## GRIPAP1, GRIP1 associated protein 1, Macaca mulatta

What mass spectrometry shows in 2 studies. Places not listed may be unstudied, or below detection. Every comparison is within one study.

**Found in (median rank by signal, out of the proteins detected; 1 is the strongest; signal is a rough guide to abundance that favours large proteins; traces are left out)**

superior temporal gyrus  rank 1900 of 6000 (1 study)
frontal pole  rank 2000 of 6000 (1 study)
cecum  rank 2200 of 6500 (1 study)
supramarginal gyrus  rank 2200 of 6200 (1 study)
hippocampus  rank 2200 of 5800 (1 study)
hypothalamus  rank 2400 of 6100 (1 study)
pituitary gland  rank 3900 of 7200 (1 study)
adrenal gland  rank 4100 of 7100 (1 study)
thymus  rank 4100 of 6800 (1 study)
spleen  rank 4200 of 6400 (1 study)
lung  rank 4300 of 6200 (1 study)

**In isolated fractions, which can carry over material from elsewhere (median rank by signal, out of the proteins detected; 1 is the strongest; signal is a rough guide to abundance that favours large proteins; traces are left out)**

prefrontal cortex, heat-stable fraction  rank 71 of 1200 (1 study)